# Tc00.1047053511385.30, H(+)-exporting diphosphatase, Trypanosoma cruzi

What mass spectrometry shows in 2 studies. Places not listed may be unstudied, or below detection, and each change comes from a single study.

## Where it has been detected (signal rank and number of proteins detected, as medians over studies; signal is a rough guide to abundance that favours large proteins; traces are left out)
epimastigotes  no. 44 of 7500 (1 study)
trypomastigotes  no. 62 of 3400 (1 study)
amastigotes  no. 180 of 4700 (1 study)
cultured cells  no. 270 of 1900 (1 study)
cultured cells  no. 370 of 1900 (1 study)

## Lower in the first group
amastigote vs epimastigote stage — Trypanosoma cruzi CL Brener parasites — 3.7x (n=8)